PDZ domain-containing protein GIPC2 (GIPC2) in Homo sapiens

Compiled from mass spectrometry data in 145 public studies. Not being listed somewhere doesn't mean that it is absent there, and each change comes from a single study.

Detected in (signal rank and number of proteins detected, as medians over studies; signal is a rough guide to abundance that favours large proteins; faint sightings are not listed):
- OE33 cells — #290 of 3700 (1 study)
- QH cells — #290 of 3500 (1 study)
- tumor pericytes — #860 of 5600 (1 study)
- kidney tubulointerstitium — #1000 of 6800 (1 study)
- jejunal enterocytes — #1100 of 6200 (1 study)
- Caco-2 cells — #890 of 4200 (3 studies, 530 to 1800)
- exocrine pancreas — #1100 of 5800 (2 studies)
- intestinal epithelial cell monolayers — #1100 of 5500 (1 study)
- colon goblet cells — #1300 of 6800 (1 study)
- jejunal mucosa — #1300 of 6400 (1 study)
- pancreas — #1100 of 3600 (6 studies, 820 to 1500)
- kidney cortex — #1300 of 4600 (2 studies, 1200 to 1500)
- GP2d cells — #1600 of 6200 (1 study)
- LS180 cells — #2200 of 11000 (1 study)
- transplanted colon organoids — #1500 of 4700 (1 study)
- adrenal gland — #1700 of 6300 (3 studies, 1700 to 1800)
- VL-17A cells — #1700 of 6100 (1 study)
- duodenum — #890 of 1500 (1 study)
- spleen — #1300 of 3200 (1 study)
- kidney — #1400 of 3200 (7 studies, 700 to 1900)
- intestinal organoid monolayers (Homo sapiens with microbial community) — #1900 of 6300 (1 study)
- jejunal enteroids — #2000 of 6700 (1 study)
- A431 cells — #2200 of 7900 (1 study)
- SK-MEL-2 cells — #2200 of 8000 (1 study)
- enteroids — #2000 of 6300 (1 study)
- patient-derived tumoroids — #2200 of 6600 (1 study)
- colorectal cancer organoids — #2300 of 6200 (3 studies, 1500 to 3100)
- pancreatic stroma — #2200 of 5300 (1 study)
- kidney tubules — #2100 of 5000 (1 study)
- 2-cell embryo — #2400 of 6100 (1 study)
- ileum — #1800 of 3500 (1 study)
- C3A cells — #1800 of 3400 (1 study)
- germinal vesicle oocytes — #2400 of 6000 (1 study)
- LS174T cells — #2400 of 6000 (1 study)
- SW1463 cells — #2900 of 8600 (1 study)
- exocrine pancreas parenchyma — #1600 of 2500 (1 study)
- KM12L4a cells — #2400 of 5600 (1 study)
- colon mucosa — #2100 of 4200 (3 studies, 1800 to 2400)
- HepAD38 cells — #2100 of 4400 (1 study)
- LPS141 cells — #3000 of 8200 (1 study)
- NCI-H1975 cells — #3000 of 7900 (1 study)
- SK-MEL-147 cells — #3000 of 8000 (1 study)
- LS1034 cells — #3000 of 7900 (1 study)
- HepG2 cells — #2800 of 7000 (16 studies, middle half 2400 to 4000)
- skin — #2500 of 5200 (1 study)
- hepatocyte spheroids — #2000 of 3100 (1 study)
- colon organoids — #2600 of 5400 (2 studies, 2300 to 3000)
- colon — #2400 of 4400 (3 studies, 2100 to 3400)
- BLM cells — #3200 of 7700 (1 study)
- hepatocytes — #2400 of 4300 (4 studies, 960 to 3400)
- pancreatic islets — #2900 of 5800 (2 studies, 2100 to 3600)
- myocardium — #2900 of 6000 (1 study)
- KM12C cells — #3100 of 6800 (1 study)
- Caco-2 cells (Homo sapiens with Severe acute respiratory syndrome coronavirus 2) — #2700 of 5200 (1 study)
- KM12SM cells — #3100 of 6700 (1 study)
- liver — #2900 of 5200 (10 studies, middle half 2700 to 3100)
- colorectal adenoma — #2900 of 5200 (2 studies, 2700 to 3100)
- colorectal tumor — #3200 of 6100 (3 studies, 2400 to 3400)
- NCI-H2030 cells — #3600 of 7900 (1 study)
- HFF-1 cells — #2700 of 4000 (1 study)
- HT-29 cells — #4000 of 9100 (3 studies, 2200 to 4200)
- choroid plexus organoids — #3400 of 6300 (1 study)
- coronary artery endothelial cells — #3000 of 4800 (1 study)
- mobilized peripheral blood CD34+ cells — #4000 of 8300 (1 study)
- dermal lymphatic endothelial cells — #3100 of 4600 (1 study)
- KM12 cells — #3000 of 4300 (1 study)
- primary hepatocytes — #3300 of 5400 (2 studies, 3200 to 3500)
- metastatic pancreatic ductal adenocarcinoma tumor — #3800 of 7000 (1 study)
- SNU-C5 cells (Homo sapiens with Escherichia coli) — #4500 of 9100 (1 study)
- SNU-C5 cells — #4200 of 8000 (1 study)
- dermal microvascular endothelial cells — #3900 of 6500 (1 study)
- iPSC-derived endothelial cells — #4000 of 6700 (1 study)
- skeletal muscle — #3500 of 5100 (1 study)
- liver spheroids — #3800 of 5900 (1 study)
- mesenchymal stem cells — #4100 of 6300 (1 study)
- liver metastasis — #4300 of 7000 (1 study)
- pancreatic tumor — #4700 of 8200 (2 studies, 4200 to 5200)
- HUVEC — #4800 of 8500 (3 studies, 3000 to 5900)
- EGI-1 cells — #4100 of 5800 (1 study)
- endothelial colony forming cells — #4900 of 8300 (1 study)
- HaCaT cells — #5200 of 9000 (2 studies, 4800 to 5600)
- kidney endothelial cells — #5100 of 8500 (1 study)
- microglia — #4800 of 7200 (1 study)
- Hep3B2.1-7 cells — #4600 of 6600 (1 study)
- Jurkat cells — #4900 of 7500 (1 study)
- liver sinusoidal endothelial cells — #4600 of 6800 (1 study)
- aortic endothelial cells — #5300 of 8600 (1 study)
- liver endothelial cells — #5300 of 8400 (1 study)
- HEK293 cells — #5500 of 8900 (2 studies, 4300 to 6600)
- induced pluripotent stem cells — #5100 of 7300 (1 study)
- cardiac endothelial cells — #5500 of 8400 (1 study)
- KYSE-270 cells — #5400 of 8300 (1 study)
- Huh7 cells — #6300 of 11000 (1 study)
- lung endothelial cells — #5600 of 8500 (1 study)
- ovarian tumor — #5800 of 8900 (1 study)
- blood outgrowth endothelial cells — #5700 of 8300 (1 study)
- COR-L24 cells — #5900 of 8500 (1 study)

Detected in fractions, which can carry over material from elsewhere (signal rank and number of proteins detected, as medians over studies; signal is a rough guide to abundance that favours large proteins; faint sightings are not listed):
- amniotic fluid, extracellular vesicles — #410 of 3400 (3 studies, 360 to 1000)
- IMR-90 cells, soluble fraction — #1300 of 7100 (1 study)

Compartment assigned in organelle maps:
- cytosol — NCI-H1975 cells, NCI-H2009 cells

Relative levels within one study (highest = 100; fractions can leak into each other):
- HCC1937 cells 100, MDA-MB-468 cells 80, HCC2157 cells 70, SUM185PE cells 64, down to BT-549 cells 41
- HT-29 cells 100, induced pluripotent stem cells 7, RKO cells 3
- HepG2 cells 100, HuH-6 cells 24, Hep3B cells 23, HuH-1 cells 13, down to Huh7 cells 10
- A431 cells 100, SK-MEL-2 cells 89, MCF7 cells 66, NCI-H1975 cells 60, down to K562 cells 8
- HepG2 cells 100, Huh-6 cells 24, Hep3B cells 23, HuH-1 cells 13, down to Huh7 cells 10

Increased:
- SARS-CoV-2 infection (24 h) vs mock, in human Calu-3 cells: 1.4-fold (n=3)
- Barrett's esophagus vs normal esophagus, in esophageal biopsies from humans: 1.6-fold (n=5)
- doxycycline-induced EWSR1-FLI1 knockdown vs untreated, in human EW-7 Ewing sarcoma cells with doxycycline-inducible EWSR1-FLI1 shRNA: 1.9-fold (n=3)
- invasive carcinoma vs FOXJ1-negative epithelium, in laser-microdissected epithelial cells from human fallopian tube lesions and high-grade serous carcinoma: 1.6-fold (n=6)
- replicative senescent vs proliferative, both ATP-supplemented, in NP-40-soluble fraction of human IMR90 lung fibroblasts: 1.6-fold (n=4)
- induced hepatocytes vs iPSCs, both control, in induced hepatocytes differentiated from human iPSCs in culture vs human induced pluripotent stem cells: quantified only in iHep control (n=5)
- day 21 of differentiation vs day 0 iPSCs, in human Ff-I01 iPSCs differentiated into hepatocyte-like cells in 2D culture: 1.8-fold (n=3)
- apical-out suspension culture vs Matrigel culture, both in differentiation medium for 6 days, in human jejunal enteroids derived from adult stem cells: 3.3-fold (n=4)
- large cell neuroendocrine carcinoma vs adenocarcinoma, in early-stage non-small cell lung cancer tumours: 1.9-fold (n=10)
- day 18 vs day 0 of neuronal induction, 3D culture, in human ReNcell neural stem cells differentiated into neurons: 1.5-fold (n=2)
- palbociclib alone (enlarged) vs palbociclib plus Torin1 for 6 days, in human RPE1 cells arrested in G1 with palbociclib: 1.4-fold (n=3)
- enlarged cells vs contact-inhibited cells, both in palbociclib for 6 days, in human RPE1 cells arrested in G1 with palbociclib: 1.4-fold (n=3)

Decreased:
- term vs second trimester gestation, in extracellular vesicles isolated from human amniotic fluid: 16-fold (n=6)
- osteogenic induction for 14 days vs growth medium (day 0), mock control cells, in human ASC/TERT1 adipose-derived mesenchymal stem cells carrying an empty vector: 2-fold (n=3)
- 3D culture vs 2D culture, in human C3A hepatocellular carcinoma cells: 1.8-fold (n=3)
- WEHI-092 (10 µM, 6 h) vs DMSO, in human DLD-1 colorectal cancer cells: quantified only in DMSO 6 h (n=5)
- neoplastic parenchyma vs histologically healthy acinar parenchyma, in microdissected parenchymal regions of pancreas from pancreatic ductal adenocarcinoma patients: 3.6-fold (n=9)
- MERS-CoV infection (24 h) vs mock, in human Huh7 hepatoma cells: 1.4-fold (n=3)
- ulcer edge vs paired non-involved tissue, in ileal biopsies from patients with Crohn's disease: 1.5-fold (n=8)
- lesional vs non-lesional skin of psoriasis patients, in laser-microdissected inner epidermis (excluding stratum corneum) of human skin biopsies: 1.7-fold (n=8)
- erdafitinib-resistant vs parental, in human JMSU1 bladder cancer cells: 2-fold (n=3)
- chromophobe renal cell carcinoma tumour vs adjacent healthy kidney tissue, in adjacent non-tumour kidney tissue from patients with chromophobe renal cell carcinoma: quantified only in healthy kidney (n=10)
- lymphocyte-rich hepatocellular carcinoma vs adjacent normal tissue, in formalin-fixed paraffin-embedded liver tissue from patients with hepatocellular carcinoma: 3.1-fold (n=13)
- acinar cell carcinoma vs normal, in formalin-fixed paraffin-embedded pancreas tissue from people: 2.8-fold (n=9)
- pancreatoblastoma vs normal, in formalin-fixed paraffin-embedded pancreas tissue from people: 2.3-fold (n=9)
- pancreatic ductal adenocarcinoma vs normal, in formalin-fixed paraffin-embedded pancreas tissue from people: 6.8-fold (n=9)
- doxycycline withdrawal for 7 days vs doxycycline maintained for 7 days, in human TREx-293 cells with conditional Ku70 knockout (endogenous Ku70 knocked out, Ku70-HA expressed under doxycycline control): 13-fold (n=3)

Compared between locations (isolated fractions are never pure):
- FOXJ1-positive vs FOXJ1-negative epithelium, in laser-microdissected epithelial cells from human fallopian tube lesions and high-grade serous carcinoma: 1.6-fold higher (n=25)
- immortalized HCMEC/D3 cells vs primary HBMVEC, in Homo sapiens: 6.6-fold lower (n=3)
- hepatic stellate cells vs hepatocytes, in Homo sapiens: quantified only in Hepatocytes (n=3)
- HepG2 cells vs PH5CH hepatocytes, in Homo sapiens: quantified only in HepG2 (n=3)
- HT-29 cells vs iPSCs, in Homo sapiens: 15-fold higher (n=3)
- HUVECs vs iPSCs, in Homo sapiens: 3.8-fold higher (n=3)
- ductal organoids vs exocrine tissue, in Homo sapiens: 3.1-fold lower (n=2)
- islets vs exocrine tissue, non-pregnant, in Homo sapiens: 6-fold lower (n=6)